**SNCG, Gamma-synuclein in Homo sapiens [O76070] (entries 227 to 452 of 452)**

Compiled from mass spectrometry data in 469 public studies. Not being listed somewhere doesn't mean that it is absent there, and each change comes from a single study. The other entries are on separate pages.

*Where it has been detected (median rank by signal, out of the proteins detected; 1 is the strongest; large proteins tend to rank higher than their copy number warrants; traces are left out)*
* iPS cells | rank 3300 of 7100 (2 studies, 2800 to 3900)
* tumor | rank 3100 of 6200 (1 study)
* myocardium | rank 3100 of 6000 (1 study)
* kidney cortex | rank 3100 of 6200 (1 study)
* ERα-CALUX cells | rank 2800 of 4700 (1 study)
* gastric cancer cell lines | rank 3500 of 7500 (1 study)
* embryonic stem cells | rank 3800 of 9000 (3 studies, 2200 to 5100)
* esophagus | rank 3200 of 6000 (1 study)
* BT-549 cells | rank 2800 of 4800 (1 study)
* lentoid bodies | rank 3900 of 8700 (1 study)
* CaOV3 cells | rank 3000 of 5000 (1 study)
* iPSC-derived myoblasts | rank 3300 of 5700 (1 study)
* cardiac fibroblasts | rank 2700 of 3900 (1 study)
* cancer cell lines | rank 3600 of 6900 (2 studies, 2900 to 4400)
* colorectal tumor | rank 4400 of 10000 (1 study)
* right atrial appendage | rank 2800 of 3900 (1 study)
* melanoma | rank 3800 of 7300 (1 study)
* interventricular septum | rank 3300 of 5400 (1 study)
* jejunal mucosa | rank 3600 of 6400 (1 study)
* OVSAHO cells | rank 3200 of 5000 (1 study)
* HBEC3-KT cells | rank 3100 of 4600 (1 study)
* PSN1 cells | rank 4300 of 8900 (1 study)
* HEK293 cells | rank 3900 of 7300 (4 studies, 2900 to 5400)
* soleus muscle | rank 3500 of 5800 (1 study)
* 2-cell embryo | rank 3700 of 6100 (1 study)
* iPSC-derived midbrain progenitor cells | rank 3900 of 6700 (1 study)
* SW480 cells | rank 4100 of 7500 (4 studies, 2700 to 5300)
* lung tumor | rank 4000 of 6600 (3 studies, 2900 to 4400)
* Calu-3 cells (Homo sapiens with Severe acute respiratory syndrome coronavirus 2) | rank 4300 of 7500 (2 studies, 3800 to 4700)
* brain organoids (Homo sapiens with Oropouche virus) | rank 3600 of 5200 (1 study)
* metastatic pancreatic ductal adenocarcinoma tumor | rank 4200 of 7000 (1 study)
* renal proximal tubular epithelial cells | rank 4000 of 6400 (1 study)
* pericytes (Homo sapiens with Severe acute respiratory syndrome coronavirus 2) | rank 4100 of 6500 (1 study)
* renal proximal tubular epithelial cells (Homo sapiens with BK polyomavirus) | rank 4100 of 6400 (1 study)
* A549 cells | rank 4700 of 8200 (3 studies, 680 to 4700)
* intestinal epithelial cell monolayers | rank 3800 of 5500 (1 study)
* OECM-1 cells | rank 4300 of 6700 (1 study)
* mesenchymal stem cells | rank 4200 of 6300 (1 study)
* embryoid bodies | rank 4500 of 7200 (1 study)
* prostate cancer cells | rank 4900 of 8400 (2 studies, 4100 to 5800)
* pericytes (Homo sapiens with Human immunodeficiency virus 1 with Severe acute respiratory syndrome coronavirus 2) | rank 4400 of 6500 (1 study)
* PEO1 cells | rank 4300 of 6300 (1 study)
* kidney tubular epithelial cells | rank 5500 of 9200 (1 study)
* cholangiocytes | rank 5100 of 7500 (1 study)
* SNU-C5 cells (Homo sapiens with Escherichia coli) | rank 5800 of 9100 (1 study)
* SNU-C5 cells | rank 5400 of 8000 (1 study)
* foreskin fibroblasts | rank 6000 of 9000 (1 study)
* LS180 cells | rank 7300 of 11000 (1 study)
* iPSC-derived cardiomyocytes | rank 7500 of 11000 (1 study)

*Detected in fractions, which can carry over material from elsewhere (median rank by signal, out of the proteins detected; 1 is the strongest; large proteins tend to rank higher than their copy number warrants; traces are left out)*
* hippocampus, lysis buffer extract | rank 31 of 4300 (1 study)
* iPSC-derived motor neurons, synaptosomes | rank 28 of 3300 (1 study)
* hippocampus, RIPA buffer extract | rank 62 of 4200 (1 study)
* hippocampus, extracellular vesicles | rank 40 of 870 (1 study)
* caudate nucleus, extracellular vesicles | rank 43 of 840 (1 study)
* brain, total lysate | rank 53 of 1100 (1 study)
* prefrontal cortex, extracellular vesicles | rank 64 of 820 (1 study)
* brain, sarkosyl-insoluble fraction | rank 140 of 2500 (1 study)
* retina, lysis buffer extract | rank 220 of 4400 (1 study)
* frontal cortex, aggregate-depleted supernatant | rank 130 of 1500 (1 study)
* retina, RIPA buffer extract | rank 330 of 4600 (1 study)
* white matter, extracellular vesicles | rank 290 of 3500 (1 study)
* frontal cortex, high-speed pellet | rank 170 of 1100 (1 study)
* T-47D cells, extracellular vesicles | rank 140 of 690 (1 study)
* LoVo cells, culture medium | rank 260 of 2100 (1 study)
* cerebral cortex, synaptosomes | rank 170 of 840 (1 study)
* Brodmann area 39 cortex, sarkosyl-insoluble fraction | rank 230 of 1200 (1 study)
* cerebral cortex, synaptoneurosomes | rank 500 of 5400 (1 study)
* HT-29 cells, culture medium | rank 320 of 2200 (1 study)
* frontal cortex, sarkosyl-insoluble fraction | rank 280 of 1400 (2 studies, 89 to 460)
* substantia nigra, neuromelanin granules | rank 320 of 1800 (1 study)
* MIA PaCa-2 cells, soluble fraction | rank 390 of 2000 (1 study)
* spinal cord, synaptoneurosomes | rank 720 of 5500 (1 study)
* substantia nigra pars compacta, neuromelanin granules | rank 350 of 1200 (1 study)
* pancreatic cancer cell lines, culture medium | rank 840 of 4100 (1 study)
* HT-29 cells, extracellular vesicles | rank 670 of 2300 (1 study)
* BxPC-3 cells, culture medium | rank 710 of 2600 (1 study)
* brain white matter, myelin | rank 1100 of 4600 (1 study)
* angular gyrus, sarkosyl-insoluble fraction | rank 1700 of 7500 (1 study)

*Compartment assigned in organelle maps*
* cytosol | U2OS cells, HEK293 cells, HaCaT cells
* endoplasmic reticulum (UniProt gives cytoplasm and perinuclear region) | A549 cells

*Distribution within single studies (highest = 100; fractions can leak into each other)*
* upper aerodigestive tract cancer cell lines 100, esophagus cancer cell lines 98, autonomic ganglia cancer cell lines 95, pancreas cancer cell lines 83, down to stomach cancer cell lines 12
* HCC1954 cells 100, SK-BR-3 cells 57, HCC70 cells 46, LCC2 cells 20, down to HCC1187 cells 14
* T47D cells 100, BT-20 cells 32, CAL-51 cells 29, HCC38 cells 28, down to MCF7 cells 15
* SUM185PE cells 100, HCC1937 cells 10, BT-549 cells 9, MDA-MB-231 cells 9, down to MDA-MB-453 cells 8
* JSQ-3 cells 100, SQ20B cells 63, SCC61 cells 3
* liver sinusoidal endothelial cells 100, hepatic stellate cells 4
* induced pluripotent stem cells 100, embryoid bodies 47, foreskin fibroblasts 22
* HT-29 cells 100, induced pluripotent stem cells 5, RKO cells 3
* embryonic stem cells 100, embryoid bodies 42, foreskin fibroblasts 37
* embryonic stem cells 100, foreskin fibroblasts 39, embryoid bodies 29
* COR-L24 cells 100, TT cells 70, SU.86.86 cells 19
* spinal cord 100
* HUVEC 100, iPSC-derived endothelial cells 41
* CAL-33 cells 100, SK-N-AS cells 9, HEK293T cells 3, Jurkat cells 1
* adipocytes 100, white adipose tissue 91, stromal vascular fraction 10
* SNU-182 cells 100, SNU-387 cells 28, Hep3B cells 26, PH5CH hepatocytes 23, down to HLE cells 8
* K562 cells 100, A431 cells 64
* MIA PaCa-2 cells 100, Panc 10.05 cells 74, SW1990 cells 35, AsPC-1 cells 17, down to HPAC cells 1
* SNU-182 cells 100, SNU-387 cells 29, Hep3B cells 26, PH5CH cells 23, down to HLE cells 8
* NCI-H1437 cells culture medium 100, NCI-H1975 cells culture medium 9
* KURAMOCHI cells 100, NIH:OVCAR-3 cells 100, A2780 cells 43, CaOV3 cells 39, down to OVSAHO cells 30

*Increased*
* human A431 epidermoid carcinoma cells; gefitinib (48 h) vs untreated, both with control siRNA: 1.5-fold (n=3)
* human A549 lung adenocarcinoma cells; dexamethasone (1 µM, 48 h) vs untreated: 2.6-fold (n=4)
* adrenal gland tissue from children; adrenocortical tumour vs normal adrenal tissue: 2-fold (n=32)
* human Calu-3 cells; SARS-CoV-2 infection (24 h) vs mock: 1.7-fold (n=3)
* human cerebral organoids derived from stem cells; day 25 vs day 0 of differentiation: 1.6-fold (n=4)
* human cerebral organoids derived from stem cells; day 43 vs day 0 of differentiation: 1.8-fold (n=4)
* human cerebral organoids derived from stem cells; day 120 vs day 0 of differentiation: 1.5-fold (n=4)
* human neural stem cells differentiated in culture for 14 days vs human neural stem cells in culture; 14 days of differentiation (PBS) vs undifferentiated: 9.3-fold (n=3)
* adipocytes differentiated in culture from stromal vascular fraction cells of human subcutaneous adipose tissue; rosiglitazone vs solvent control: 3.7-fold (n=7)
* human GSC456 glioblastoma stem cells; YRDC knockdown vs control knockdown, both in high threonine medium: 1.3-fold (n=4)
* human HaCaT keratinocyte cell line; conditioned medium from UVA-irradiated NHEK vs from non-irradiated NHEK: 1.9-fold (n=7)
* human HEK293T cells; chronic heat stress 39 °C for 1 day vs 37 °C, Hsp90β knockout: 1.8-fold (n=3)
* human HEK293T cells; chronic heat stress 39 °C for 4 days vs 37 °C, Hsp90β knockout: 2.8-fold (n=3)
* 3D spheroids of primary human hepatocytes; serum-free substitute vs fetal bovine serum at seeding, 1 week culture: 4.9-fold (n=4)
* 3D spheroids of primary human hepatocytes; serum-free substitute vs fetal bovine serum at seeding, 2 weeks culture: 8.9-fold (n=4)
* 3D spheroids of primary human hepatocytes; serum-free substitute vs fetal bovine serum at seeding, 3 weeks culture: 3.2-fold (n=4)
* human HT29 colorectal cancer cells; PHD2 and GSTP1 double knockout vs control: 3-fold (n=3)
* proliferative early-passage human IMR90 lung fibroblasts; Inflachromene (5 days) vs untreated: 2.3-fold (n=3)
* human hiPSC-derived Ngn2-induced neurons vs human hiPSCs; Ngn2-induced neurons (18 days) vs hiPSCs: 25-fold (n=2)
* human iPSC-derived NGN2-induced glutamatergic neurons; differentiation time point 10 vs time point 1: 7-fold (n=2)
* H9 human embryonic stem cells differentiating into induced neurons by NGN2 induction; day 6 vs day 0 of neuronal differentiation: 2.1-fold (n=2)
* H9 human embryonic stem cells differentiating into induced neurons by NGN2 induction; day 8 vs day 0 of neuronal differentiation: 5.5-fold (n=2)
* H9 human embryonic stem cells differentiating into induced neurons by NGN2 induction; day 10 vs day 0 of neuronal differentiation: 12-fold (n=2)
* H9 human embryonic stem cells differentiating into induced neurons by NGN2 induction; day 12 vs day 0 of neuronal differentiation: 18-fold (n=2)
* human iPSC-derived NGN2-induced glial-free excitatory neurons (igNeurons) differentiated from iPSCs; 9 days of differentiation vs undifferentiated iPSCs: 200-fold (n=3)
* human iPSC-derived NGN2-induced glial-free excitatory neurons (igNeurons) differentiated from iPSCs; day 40 neurons vs undifferentiated iPSCs: 230-fold (n=3)
* human iPSC-derived cells carrying doxycycline-inducible NGN2, cultured feeder-free; day 7 of neuronal induction vs undifferentiated iPSCs: 170-fold (n=3)
* human iPSC-derived cells carrying doxycycline-inducible NGN2, cultured feeder-free; day 14 of neuronal induction vs undifferentiated iPSCs: 180-fold (n=3)
* human induced pluripotent stem cells 201B7 vs human dermal fibroblasts HDF1388 in culture; iPSC 201B7 vs parental dermal fibroblasts: 2.7-fold (n=3)
* human induced pluripotent stem cells differentiated into keratinocytes in culture; day 17 of differentiation vs day 0: 6.9-fold (n=5)
* human induced pluripotent stem cells differentiated into keratinocytes in culture; passage 0 vs day 17 of differentiation: 2.2-fold (n=5)
* human NGN3-inducible iPSC-derived neurons (NGN3m line) differentiated in culture; day 5 vs day 0 of doxycycline-induced NGN3 differentiation: 31-fold (n=3)
* human NGN3-inducible iPSC-derived neurons (NGN3m line) differentiated in culture; day 5 vs day 3 of doxycycline-induced NGN3 differentiation: 26-fold (n=3)
* human K562 cells with SNORD127 gene inactivated; PMA vs untreated, in SNORD127-inactivated cells: 1.8-fold (n=3)
* human K562 cells with SNORD98 gene inactivated; PMA vs untreated, in SNORD98-inactivated cells: 1.5-fold (n=4)
* human K562 cells with SNORD91A gene inactivated; PMA vs untreated, in SNORD91A-inactivated cells: 2.5-fold (n=4)
* human K562 cells stably transduced with a lentiviral vector; LIN28A overexpression vs empty vector: 1.4-fold (n=3)
* human LUHMES cells differentiated towards neurons in culture; day 15 of differentiation vs day 0, wild type: 27-fold (n=3)
* human MCF7 breast cancer cells; long-term estrogen-deprived (LTED) vs parental, both serum-starved and unstimulated: quantified only in LTED 0 min (n=3)
* human MCF7 breast cancer cells; tamoxifen-resistant (TAMR) vs parental, both serum-starved and unstimulated: quantified only in TAMR 0 min (n=3)
* human MCF7 breast cancer cells; long-term estrogen deprivation vs parental regular medium: 14-fold (n=3)
* human MDA-MB-231 triple-negative breast cancer cells; cisplatin-resistant vs cisplatin-sensitive: 1.5-fold (n=3)
* human MDA-MB-231 triple-negative breast cancer cells; cisplatin-resistant vs cisplatin-sensitive: 1.7-fold (n=3)
* human iPSC-derived patterned motor neurons; differentiation time point 10 vs time point 1: 15-fold (n=2)
* human NCI-H510 small cell lung cancer cells with doxycycline-inducible ONECUT2; ONECUT2 induction with doxycycline vs uninduced: 7.8-fold (n=4)
* 3D neural stem cell spheroids derived from human SBAD2 iPSCs by neural induction vs human SBAD2 induced pluripotent stem cells; day 21 neural stem cells vs day 0 iPSCs: quantified only in D21 control (n=5)
* human RWPE-1 benign prostate epithelial cells; KSFM vs MEM culture medium in RWPE-1 cells: 1.7-fold (n=3)
* human SKOV3-IP1 ovarian cancer cells; 500 nM decitabine vs untreated: 2.9-fold (n=3)
* formalin-fixed paraffin-embedded soft tissue sarcoma tumours from patients; leiomyosarcoma vs undifferentiated pleomorphic sarcoma: 1.9-fold (n=10)
* human pluripotent stem cells differentiating into cerebral organoids; 8 days vs 0 min of differentiation: 4.5-fold (n=4)
* human SW1222 colorectal cancer cells; hypoxia vs normoxia, both at pH 6.4: 2.3-fold (n=3)
* human SW1222 colorectal cancer cells; acidic pH 6.4 vs pH 7.4, both in hypoxia: 2.7-fold (n=3)
* post-mortem middle temporal lobe grey matter from human donors; early-onset Alzheimer's disease vs age-matched cognitively unimpaired younger controls: 2.3-fold (n=11)
* human naive pluripotent stem cells differentiated in 2D culture toward trophectoderm; 2% DMSO vs N2B27 medium without DMSO: 1.5-fold
* visceral abdominal adipose tissue of adults; severe obesity vs non-obese controls: 1.5-fold (n=16)
* human WaGa Merkel cell carcinoma cells; TA shRNA knockdown vs no knockdown, both with doxycycline for 9 days: 1.6-fold (n=3)

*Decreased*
* human 22Rv1 prostate cancer cells vs human RWPE-1 benign prostate epithelial cells; 22Rv1 prostate cancer cells vs benign RWPE-1 cells, both in MEM: 5.3-fold (n=3)
* surgically resected breast tissue from patients with triple-negative breast cancer; triple-negative breast tumor vs matched adjacent non-tumor tissue: 4.9-fold (n=9)
* colon tissue from colorectal cancer patients; colorectal cancer tumor vs adjacent normal tissue: 2.5-fold (n=45)
* embryoid bodies differentiated from human hi12 iPSCs vs human hi12 induced pluripotent stem cells; embryoid bodies vs iPSCs: 2.1-fold (n=3)
* embryoid bodies differentiated from human H9 embryonic stem cells vs human H9 embryonic stem cells; embryoid body differentiation vs undifferentiated stem cells: 2.4-fold (n=3)
* embryoid bodies differentiated from human HS980 embryonic stem cells vs human HS980 embryonic stem cells; embryoid body differentiation vs undifferentiated stem cells: 3.3-fold (n=3)
* human H460 lung cancer cells; TM9SF2 knockdown vs non-targeting shRNA control: 2.1-fold (n=3)
* culture medium of human HaCaT keratinocytes; V8 protease (24 h) vs vehicle control: 13-fold (n=5)
* human HEK293T cells; chronic heat stress 39 °C for 1 day vs 37 °C, wild type: 2.4-fold (n=3)
* human HEK293T cells; MG132 vs DMSO in complete medium: 1.7-fold (n=4)
* human HEK293T cells; MLN4924 vs DMSO in complete medium: 1.6-fold (n=4)
* human HEK293T cells; MG132 vs DMSO in cysteine-free medium: 1.6-fold (n=4)
* NP-40-soluble fraction of human IMR90 lung fibroblasts; replicative senescent vs proliferative: 2.2-fold (n=4)
* NP-40-soluble fraction of human IMR90 lung fibroblasts; replicative senescent vs proliferative, both ATP-supplemented: 1.6-fold (n=4)
* human IMR90 lung fibroblasts; replicative senescent vs proliferative cells: 4.4-fold (n=4)
* human IMR90 lung fibroblasts; replicative senescence vs proliferative cells: 1.6-fold (n=4)
* human IMR90 lung fibroblasts; replicative senescence vs proliferative: 2.1-fold (n=4)
* human IMR90 lung fibroblasts; replicative senescence vs proliferative, both treated with 8 uM Bortezomib for 4 h: 1.7-fold (n=4)
* H9 human embryonic stem cells differentiating into induced neurons by NGN2 induction; day 1 vs day 0 of neuronal differentiation: 1.5-fold (n=2)
* H9 human embryonic stem cells differentiating into induced neurons by NGN2 induction; day 2 vs day 0 of neuronal differentiation: 1.8-fold (n=2)
* H9 human embryonic stem cells differentiating into induced neurons by NGN2 induction; day 4 vs day 0 of neuronal differentiation: 1.9-fold (n=2)
* infrarenal abdominal aorta tissue from human adults; aneurysm tissue without thrombus vs control aorta: 1.5-fold (n=5)
* human iPSC-derived (KOLF2.1J) neurons differentiated for 21 days; HSV-1 (MOI 0.1, 5 days) vs mock infection: 1.7-fold (n=3)
* human iPSC-derived (KOLF2.1J) neurons differentiated for 21 days; HSV-1 (MOI 1, 5 days) vs mock infection: 3.4-fold (n=3)
* human Ff-I01 iPSCs differentiated into hepatocyte-like cells in 2D culture; day 4 of differentiation vs day 0 iPSCs: 2-fold (n=2)
* human Ff-I01 iPSCs differentiated into hepatocyte-like cells in 2D culture; day 7 of differentiation vs day 0 iPSCs: 16-fold (n=3)
* human Ff-I01 iPSCs differentiated into hepatocyte-like cells in 2D culture; day 9 of differentiation vs day 0 iPSCs: 31-fold (n=3)
* human Ff-I01 iPSCs differentiated into hepatocyte-like cells in 2D culture; day 11 of differentiation vs day 0 iPSCs: 44-fold (n=3); this study has 3 more such comparisons
* human K562 chronic myeloid leukemia cells and their imatinib-resistant derivative ImR; imatinib-resistant ImR vs parental K562, both drug-free: 3.5-fold (n=4)
* human LNCaP prostate cancer cells vs human RWPE-1 benign prostate epithelial cells; LNCaP prostate cancer cells vs benign RWPE-1 cells, both in MEM: quantified only in RWPE-1 MEM (n=3)
* early-stage non-small cell lung cancer tumours; squamous cell carcinoma vs adenocarcinoma: 1.5-fold (n=32)
* early-stage non-small cell lung cancer tumours; large cell neuroendocrine carcinoma vs adenocarcinoma: 1.7-fold (n=10)
* human MCF10A cells; TGF-β1 (10 days) vs untreated: 2.5-fold (n=2)
* human NCI-H1944 lung adenocarcinoma cells; IFN-γ (48 h) vs no IFN-γ, both with PTP4A1 siRNA: 1.3-fold (n=3)
* hSYN1::dTomato-positive cells FACS-sorted from telencephalic organoids grown from human H9 dual reporter stem cells; day 120 vs day 40 in hSYN1::dTomato+ neurons: 2.5-fold (n=3)
* human pancreatic ductal adenocarcinoma cells; sotorasib (5 days) vs DMSO: 1.7-fold (n=3)
* human PaTu-8902 pancreatic cancer cells; 500 nM brequinar (7 days) vs DMSO: 1.4-fold (n=3)
* neurons differentiated from human pluripotent stem cells; fragile X syndrome vs control: 1.8-fold (n=4)
* in vitro differentiated human SGBS adipocytes; rosiglitazone vs DMSO (4 days): 3.5-fold (n=4)
* in vitro differentiated human SGBS adipocytes; 10 µM TBBPA vs DMSO (4 days): 1.8-fold (n=4)
* in vitro differentiated human SGBS adipocytes; 10 µM TBBPS vs DMSO (4 days): 4.2-fold (n=4)
* in vitro differentiated human SGBS adipocytes; 10 µM TCBPS vs DMSO (4 days): 2.1-fold (n=4); this study has 5 more such comparisons
* full-thickness skin biopsies from leg wounds of healthy older adults; 7 days after wounding vs 1 day after wounding: 1.8-fold (n=14)
* intact dorsal forebrain-enriched telencephalic organoids grown from human H9 embryonic stem cells; day 90 vs day 60: 2.5-fold (n=3)
* laser-microdissected grey matter of temporal cortex from human post-mortem brain; semantic dementia vs non-demented controls: 1.5-fold (n=22)
* urothelial bladder cancer tissue from patients; stage T1 grade 2-3 vs stage Ta grade 1 tumours: 21-fold (n=6)
* urothelial bladder cancer tissue from patients; stage T2-T3 grade 3 vs stage Ta grade 1 tumours: 12-fold (n=6)
* uterine fibroid tissue from women undergoing surgery vs uterine myometrium tissue from women undergoing surgery for uterine fibroids; fibroid vs myometrium: 1.6-fold (n=39)

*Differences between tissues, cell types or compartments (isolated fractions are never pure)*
* Homo sapiens; primary adipocytes vs stromal vascular fraction: 8.8-fold higher (n=7)
* extracellular vesicles isolated by density gradient from postmortem brain tissue of individuals with Alzheimer's disease; density fraction 4 (endo-lysosomal-enriched EVs) vs fraction 1 (plasma membrane-enriched EVs): 3-fold lower (n=8)
* extracellular vesicles isolated by density gradient from postmortem brain tissue of individuals with Alzheimer's disease; density fraction 7 (mitochondria-enriched EVs) vs fraction 4 (endo-lysosomal-enriched EVs): 3.1-fold lower (n=8)
* extracellular vesicles isolated by density gradient from postmortem brain tissue of individuals with Alzheimer's disease; density fraction 8 vs fraction 1: 5.5-fold lower (n=5)
* archival FFPE triple-negative breast cancer tissue, laser-microdissected cellular neighborhoods; immune-enriched vs tumor-enriched cellular neighborhood: 5.9-fold lower (n=4)
* cortical brain tissue of healthy adult humans; isolated cerebral vessels vs bulk cortical tissue: 3.1-fold lower (n=4)
* FACS-sorted cells from human cerebral organoids carrying a DCX-YFP reporter; DCX-YFP high vs DCX-YFP negative cells, time point 1: 8.1-fold higher (n=3)
* laser-microdissected epithelial cells from human fallopian tube lesions and high-grade serous carcinoma; FOXJ1-positive vs FOXJ1-negative epithelium: 2.2-fold lower (n=25)
* Homo sapiens; fibroblasts vs iPSCs: 4.4-fold lower (n=3)
* Homo sapiens; foreskin fibroblasts vs H9 embryonic stem cells: 2.6-fold lower (n=3)
* Homo sapiens; foreskin fibroblasts vs HS980 embryonic stem cells: 2.5-fold lower (n=3)
* Homo sapiens; HT-29 cells vs iPSCs: 19-fold higher (n=3)
* Homo sapiens iPSC-derived cortical neurons; neurites vs somata, wild-type ZNF804A: 1.8-fold higher (n=5)
* Homo sapiens; KURAMOCHI vs OVSAHO cells: 3.1-fold higher (n=6)
* Homo sapiens; KURAMOCHI vs CAOV3 cells: 2.5-fold higher (n=6)
* formalin-fixed paraffin-embedded mid-gestation human fetal brain tissue (14-16 gestational weeks); spinal cord vs cerebral cortex: quantified only in spinal cord (n=6)
* Homo sapiens; subacromial bursa vs supraspinatus tendon: 2.8-fold higher (n=7)
* Homo sapiens; fibroblast-like synoviocytes vs mesenchymal stromal cells: 530-fold higher (n=5)
* Homo sapiens; whole adipose tissue vs stromal vascular fraction: 9.1-fold higher (n=7)

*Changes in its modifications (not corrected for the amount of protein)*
* K58 acetylation (O76070): human HAP1 cells; HDAC3 knockout with catalytically inactive HDAC3 vs wild type: 7.6-fold higher (n=3)
* S124 phosphorylation (O76070): human MIA PaCa-2 pancreatic cancer cells; MRTX1257 (24 h) vs DMSO: 1.4-fold higher (n=4)